**I79_010492 Ubiquitin carboxyl-terminal hydrolase 48 in Cricetulus griseus**

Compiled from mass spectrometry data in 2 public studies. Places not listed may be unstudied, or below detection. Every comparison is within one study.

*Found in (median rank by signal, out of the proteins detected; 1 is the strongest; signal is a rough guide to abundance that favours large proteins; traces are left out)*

CHO-K1 cells; #2600 of 5000 (2 studies, 1600 to 3600)
CHO-K1GS cells; #3100 of 4700 (1 study)

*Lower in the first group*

non-antibody-producing CHO-K1GS cells grown in shake-flask culture; stationary phase (168 h) vs exponential growth phase (96 h): 1.9× (n=4)